== Microtubule-associated serine/threonine-protein kinase 2 (Mast2) in Mus musculus ==

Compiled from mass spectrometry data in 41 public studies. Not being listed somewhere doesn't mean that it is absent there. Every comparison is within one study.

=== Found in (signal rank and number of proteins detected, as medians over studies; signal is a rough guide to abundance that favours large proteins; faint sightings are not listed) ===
- cortical GFP-negative cells; no. 1800 of 4700 (1 study)
- embryonic cerebral cortex; no. 2200 of 5300 (1 study)
- diaphragm; no. 2400 of 6100 (1 study)
- heart; no. 2200 of 4500 (5 studies, 2100 to 4100)
- heart left ventricle; no. 2400 of 5100 (1 study)
- mini-oocytes; no. 3600 of 6000 (1 study)
- left ventricle; no. 3300 of 4800 (2 studies, 3100 to 3400)
- Hepa 1-6 cells; no. 4200 of 7800 (1 study)
- spermatocytes; no. 4100 of 7000 (1 study)
- striatum; no. 4600 of 8300 (2 studies)
- testis; no. 4900 of 8900 (2 studies, 4600 to 5300)
- cortical neurons; no. 5200 of 8600 (1 study)
- glomeruli; no. 5600 of 9700 (1 study)
- liver; no. 6000 of 9200 (2 studies, 5200 to 6800)
- hippocampus; no. 5900 of 8400 (1 study)
- kidney; no. 6700 of 11000 (1 study)
- brain; no. 6900 of 11000 (1 study)

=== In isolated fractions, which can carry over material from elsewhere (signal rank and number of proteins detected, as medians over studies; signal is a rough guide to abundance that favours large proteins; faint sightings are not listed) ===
- heart left ventricle, soluble fraction; no. 1500 of 5500 (1 study)

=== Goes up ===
- anti-CD40 (40 h) vs naive, in B cells purified from lymph nodes of adult C57BL/6 mice: quantified only in CD40 (n=3)
- anti-IgM + anti-CD40 (40 h) vs naive, in B cells purified from lymph nodes of adult C57BL/6 mice: quantified only in IgM + CD40 (n=3)
- anti-IgM + anti-CD40 + IL-4 (40 h) vs naive, in B cells purified from lymph nodes of adult C57BL/6 mice: quantified only in IgM + CD40 + IL-4 (n=3)
- CDAHFD vs regular chow, in liver of mice: 1.6× (n=6)
- hepatocyte Tsc1 knockout vs wild type, in livers of adult female mice after 24 h fasting: 1.7× (n=4)
- hepatocyte Tsc1 knockout with RagA GTP vs wild type, in livers of adult female mice after 24 h fasting: 3.1× (n=4)
- IL-4 vs untreated, in cultured primary mouse mast cells: 1.8× (n=4)
- IgE and IL-4 vs untreated, in cultured primary mouse mast cells: 1.9× (n=4)
- tirapazamine-resistant subline (kept in 5 µM tirapazamine) vs parental line, in mouse MH22a hepatoma cells: 1.3× (n=3)
- postnatal day 5 vs day 2, in oocytes isolated from mouse ovaries: 3.6× (n=6)

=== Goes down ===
- wild-type C. rodentium-attached cells (6 dpi) vs uninfected, in EpCAM+ colonic epithelial cells sorted from distal colon of C57BL/6 mice: 2.3× (n=3)
- CRM12 C. rodentium-attached cells (6 dpi) vs uninfected, in EpCAM+ colonic epithelial cells sorted from distal colon of C57BL/6 mice: 1.9× (n=3)
- 6-AN/Cys@ZIF-8 (24 h) vs untreated, in mouse Hepa1-6 hepatoma cells: 1.7× (n=4)
- Pkp2 conditional knockout vs control, in right ventricle of mice: 1.4× (n=5)
- round spermatids vs late diplotene spermatocytes, in sorted male germ cells from mouse testis: 1.6× (n=3)
- early pachytene vs zygotene spermatocytes, in sorted male germ cells from mouse testis: 2.2× (n=3)

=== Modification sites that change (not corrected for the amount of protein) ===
- S1193 phosphorylation (UID13251): 0.1 Gy X-rays vs unirradiated, 24 h after irradiation, in mouse IB10 embryonic stem cells: 2.5× lower (n=6)
- S1194 phosphorylation (Q60592): antimycin A vs untreated, both unstimulated, in mouse 3T3-L1 adipocytes differentiated in culture: 2.3× lower (n=4)
- S1194 phosphorylation (Q60592): enalapril and metoprolol vs saline, in sham-operated mice, in left ventricle tissue of adult mice: 2.1× lower (n=6)
- S1194 phosphorylation (Q60592): day 3 vs day 1 after plating, Erk1 R84H, in mouse NIH3T3 cell clones stably expressing human Erk1: 4.1× lower (n=3)
- S1194 phosphorylation (Q60592): BVD-523 vs no inhibitor, wild-type Erk1, day 3, in mouse NIH3T3 cell clones stably expressing human Erk1: 3.4× lower (n=3)
- S1194 phosphorylation (Q60592): BVD-523 vs no inhibitor, Erk1 R84S, day 3, in mouse NIH3T3 cell clones stably expressing human Erk1: 2.9× lower (n=3)
- S1206 phosphorylation (Q60592): dexamethasone vs untreated, both insulin-stimulated, in mouse 3T3-L1 adipocytes differentiated in culture: 3.3× higher (n=4)
- S1269 phosphorylation (E9Q1Q1): 30 min of epiblast-like cell induction vs untreated, in mouse embryonic stem cells (E14TG2a) differentiated towards epiblast-like cells: 3× lower (n=4)
- S1275 phosphorylation (Q60592): compound 258 (30 min) vs vehicle (30 min), in muscle bundles of mice: 3.1× higher (n=5)
- S1302 phosphorylation (Q60592): ruxolitinib and EPO vs EPO alone, wild-type JAK2, in mouse Ba/F3 pro-B cells expressing JAK2: 2.1× higher (n=4)
- S1319 phosphorylation (Q60592): 450 mOsm/l medium vs 350 mOsm/l control, both at 37 °C, in quiescent primary lung fibroblasts from mice, grown to confluence in culture: 1.8× lower (n=2)
- S1341 phosphorylation (E9Q1Q1): 72 h of epiblast-like cell induction vs untreated, in mouse embryonic stem cells (E14TG2a) differentiated towards epiblast-like cells: quantified only in 0 min (n=4)
- S1348 phosphorylation (E9Q1Q1): 72 h of epiblast-like cell induction vs untreated, in mouse embryonic stem cells (E14TG2a) differentiated towards epiblast-like cells: quantified only in 0 min (n=4)
- S1367 phosphorylation (Q60592): antimycin A vs untreated, both insulin-stimulated, in mouse 3T3-L1 adipocytes differentiated in culture: 1.8× lower (n=4)
- S1367 phosphorylation (Q60592): antimycin A vs untreated, both unstimulated, in mouse 3T3-L1 adipocytes differentiated in culture: 2× lower (n=4)
- S1367 phosphorylation (Q60592): 32 °C vs 37 °C, both in 350 mOsm/l medium, in quiescent primary lung fibroblasts from mice, grown to confluence in culture: 1.4× lower (n=2)
- S1367 phosphorylation (Q60592): compound 258 (2 h) vs vehicle (2 h), in muscle bundles of mice: 2.8× higher (n=5)
- S1367 phosphorylation (Q60592): compound 258 (30 min) vs vehicle (30 min), in muscle bundles of mice: 4.9× higher (n=5)
- S14 phosphorylation (Q60592): Ybx1 shRNA knockdown vs non-targeting shRNA, in mouse Ba/F3 pro-B cells expressing JAK2 V617F: quantified only in Ybx1 knockdown (n=4)
- S14 phosphorylation (Q60592): 450 mOsm/l medium vs 350 mOsm/l control, both at 37 °C, in quiescent primary lung fibroblasts from mice, grown to confluence in culture: 1.7× lower (n=2)
- S1462 phosphorylation (Q60592): HBSS starvation (1 h) vs fed DMEM, in ULK1-re-expressing cells, in ULK1/ULK2 double knockout mouse embryonic fibroblasts: 1.6× higher (n=5)
- S149 phosphorylation (Q60592): insulin stimulation vs no insulin, both untreated, in 3T3-L1 adipocytes differentiated in culture from fibroblasts: 14× higher (n=4)
- S149 phosphorylation (Q60592): insulin (100 nM, 10 min) vs no insulin, in control cells, in mouse 3T3-L1 adipocytes differentiated in culture: 13× higher (n=6)
- S149 phosphorylation (Q60592): insulin (100 nM, 10 min) vs no insulin, in dexamethasone-treated cells, in mouse 3T3-L1 adipocytes differentiated in culture: 18× higher (n=4)
- S149 phosphorylation (Q60592): insulin (100 nM, 10 min) vs no insulin, in TNF-treated cells, in mouse 3T3-L1 adipocytes differentiated in culture: 8.6× higher (n=4)
- S149 phosphorylation (Q60592): insulin (100 nM, 10 min) vs no insulin, in MPQ-treated cells, in mouse 3T3-L1 adipocytes differentiated in culture: 14× higher (n=4); this study has 3 more such comparisons
- S149 phosphorylation (Q60592): JAK2 V617F vs wild-type JAK2, both untreated, in mouse Ba/F3 pro-B cells expressing JAK2: quantified only in V617F untreated (n=4)
- S149 phosphorylation (E9Q1Q1): 72 h of epiblast-like cell induction vs untreated, in mouse embryonic stem cells (E14TG2a) differentiated towards epiblast-like cells: 2.1× lower (n=4)
- S149 phosphorylation (Q60592): enalapril and metoprolol vs saline, in sham-operated mice, in left ventricle tissue of adult mice: 2.4× lower (n=6)
- S1517 phosphorylation (Q60592): insulin (100 nM, 10 min) vs no insulin, in MPQ-treated cells, in mouse 3T3-L1 adipocytes differentiated in culture: quantified only in MPQ insulin (n=4)
- S192 phosphorylation (E9Q1Q1): 5 min of epiblast-like cell induction vs untreated, in mouse embryonic stem cells (E14TG2a) differentiated towards epiblast-like cells: 9.1× higher (n=4)
- S192 phosphorylation (E9Q1Q1): 30 min of epiblast-like cell induction vs untreated, in mouse embryonic stem cells (E14TG2a) differentiated towards epiblast-like cells: 8.6× higher (n=4)
- S192 phosphorylation (E9Q1Q1): 1 h of epiblast-like cell induction vs untreated, in mouse embryonic stem cells (E14TG2a) differentiated towards epiblast-like cells: 9× higher (n=4)
- S75 phosphorylation (E9Q1Q1): 72 h of epiblast-like cell induction vs untreated, in mouse embryonic stem cells (E14TG2a) differentiated towards epiblast-like cells: quantified only in 0 min (n=4)
- S88 phosphorylation (Q60592): JAK2 V617F vs wild-type JAK2, both untreated, in mouse Ba/F3 pro-B cells expressing JAK2: quantified only in V617F untreated (n=4)
- S88 phosphorylation (Q60592): ruxolitinib and EPO vs EPO alone, wild-type JAK2, in mouse Ba/F3 pro-B cells expressing JAK2: 2.2× higher (n=4)
- S88 phosphorylation (Q60592): day 3 vs day 1 after plating, Erk1 R84H, in mouse NIH3T3 cell clones stably expressing human Erk1: 3× lower (n=3)
- S970 phosphorylation (Q60592): HBSS starvation (1 h) vs fed DMEM, in ULK1-re-expressing cells, in ULK1/ULK2 double knockout mouse embryonic fibroblasts: 1.7× lower (n=5)
- S973 phosphorylation (Q60592): day 3 vs day 1 after plating, Erk1 R84H, in mouse NIH3T3 cell clones stably expressing human Erk1: 3.8× lower (n=3)
- S973 phosphorylation (Q60592): BVD-523 vs no inhibitor, Erk1 R84S, day 3, in mouse NIH3T3 cell clones stably expressing human Erk1: 4.2× lower (n=3)